# PSAP Prosaposin, Equus caballus

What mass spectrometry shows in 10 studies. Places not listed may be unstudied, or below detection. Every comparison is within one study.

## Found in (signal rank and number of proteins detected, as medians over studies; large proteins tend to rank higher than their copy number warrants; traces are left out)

  blood serum | no. 15 of 66 (1 study)
  articular cartilage | no. 200 of 3000 (1 study)
  endometrium | no. 170 of 2000 (1 study)
  seminal plasma | no. 160 of 550 (1 study)
  myofibroblasts | no. 430 of 3200 (1 study)
  synovial fluid | no. 270 of 670 (1 study)
  deep digital flexor tendon | no. 980 of 3900 (1 study)
  left ventricle | no. 960 of 3600 (2 studies, 880 to 1000)
  right ventricle | no. 1100 of 4600 (1 study)
  right atrium | no. 1100 of 3900 (2 studies, 980 to 1200)
  left atrium | no. 990 of 3100 (3 studies, 850 to 1600)
  superficial digital flexor tendon | no. 1300 of 4600 (1 study)
  common digital extensor tendon | no. 1500 of 3800 (1 study)

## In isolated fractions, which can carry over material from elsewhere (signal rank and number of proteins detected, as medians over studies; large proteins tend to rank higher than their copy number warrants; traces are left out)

  co-culture, culture medium | no. 150 of 600 (1 study)

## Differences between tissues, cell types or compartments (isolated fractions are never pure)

  deep digital flexor tendon vs common digital extensor tendon — Equus caballus — 1.9-fold higher (n=19)